## Liver lipids of female PPARα-null mice on a Western-style diet

These are liver lipids from female mice lacking PPARα. Without this nuclear receptor, the liver cannot fully induce fatty acid oxidation, which predisposes it to fat accumulation. The mice were fed a diet modelled on typical American intake and drank sucrose vehicle water as controls in a PFOA study.

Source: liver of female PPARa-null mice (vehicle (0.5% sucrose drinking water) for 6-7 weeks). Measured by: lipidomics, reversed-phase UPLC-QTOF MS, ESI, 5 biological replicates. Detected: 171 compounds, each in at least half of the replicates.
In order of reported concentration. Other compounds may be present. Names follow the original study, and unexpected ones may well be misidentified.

PC 36:4
PC 38:4
PC 36:2
TG 16:0_18:1_18:2
TG 18:1_18:1_18:2
TG 16:0_18:1_18:1
TG 18:1_18:1_18:1
TG 16:0_18:2_18:2
PC 16:0_18:1
TG 18:1_18:2_18:2
PC 38:6
PC 36:3
CE 16:0
PC 38:5
TG 16:0_18:2_22:5
PE 38:4
PE 38:6
TG 14:0_18:1_18:1
PC 40:6
TG 54:2
PC 36:1
TG 18:2_18:2_18:2 or TG 18:1_18:2_18:3
PC 38:3
TG 50:3
TG 50:1
TG 54:4
TG 54:3
TG 52:6
TG 16:0_18:2_18:3
TG 54:7
TG 52:3
TG 16:0_18:0_18:1
CE 18:2
TG 52:2
TG 56:3
TG 56:4
TG 58:9
TG 52:4
PE 36:4
TG 16:0_18:2_22:6
TG 54:5
LPC 18:0
TG 18:1_18:1_22:6
TG 16:0_18:1_22:5 or TG 18:1_18:1_20:4
SM 40:1;O2
TG 14:0_18:2_18:2
LPC 16:0
PC 32:1
SM 18:1;O2/24:0
PC 34:3
PE 34:2
TG 51:2
TG 56:5
TG 54:1
PC 16:0_16:0
TG 53:3
TG 12:0_18:1_18:1 or TG 14:0_16:0_18:2
PC 40:7
TG 54:6
TG 53:2
TG 50:2
SM 41:1;O2
TG 14:0_16:0_18:1
TG 18:0_18:1_20:4
TG 56:2
TG 51:3
TG 52:5
TG 48:3
TG 53:4
SM 34:1;O2
TG 50:0
LPC 18:1
TG 58:6
TG 56:6
PC 40:5
PI 18:0_20:4
PC 36:5
PE O-38:5 or PE P-38:4
PC 35:2
TG 50:5
PC 37:4
PC O-34:3
TG 16:0_16:0_16:0
LPC 18:2
LPC 20:4
PC 38:2
PC 40:8
TG 53:5
SM 42:2;O2
PE 16:0_18:1
SM 36:1;O2
DG 18:1_18:1
TG 51:4
LPE 18:1
Cer 18:1;O2/24:1
PE O-16:0/22:6 or PE P-18:0/20:5
TG 51:1
PC 39:6
TG 49:2
LPC 22:6
TG 12:0_16:0_18:2
PC 32:2
TG 48:1
TG 12:0_16:1_18:1
Cer 42:1;O2
CE 20:3
PC 33:1
Cer 18:1;O2/22:0
PC 37:2
PC 35:1
PC 30:0
TG 49:3
Cer 18:1;O2/23:0
Cer 18:1;O2/24:0
CE 20:4
PC O-38:5
PC O-16:0_18:1
TG 55:5
PC 40:4
TG 52:0
TG 49:1
TG 46:0
SM 42:1;O2
PC 35:4
PC 35:3
TG 60:7
PE P-18:0/22:6
PC O-32:0
SM 42:3;O2
Cer 18:1;O2/16:0
TG 48:0
PC 33:0
CE 18:1
SM 40:2;O2
CE 20:5
SM 41:2;O2
SM 34:0;O2
SM 39:1;O2
TG 47:2
LPC 16:1
PC 31:0
SM 33:1;O2
PC P-18:0/22:6
PC 37:3
PC 18:0_18:0
HexCer 18:1;O2/22:0
SM 36:0;O2
PC 38:1
CE 18:0
TG 47:1
LPC 20:3
PC O-40:6
PC 37:5
PC O-34:2
HexCer 18:1;O2/24:0
PC 42:6
TG 49:0
TG 18:0_18:0_18:0
PC O-36:3
PC P-18:0_22:6
LPC 22:5
PC 37:1
SM 32:1;O2
SM 36:2;O2
SM 35:1;O2
TG O-52:2 or TG P-52:1
SM 38:2;O2
Cer 18:1;O2/25:0
TG O-52:1 or TG P-52:0
TG O-50:1 or TG P-50:0
Cer 18:1;O2/14:0

Triacylglycerols such as TG 16:0_18:1_18:2 and TG 18:1_18:1_18:2 rank among the most abundant species alongside the major phosphatidylcholines. This fits the lipid build-up expected when PPARα-driven fat burning is missing.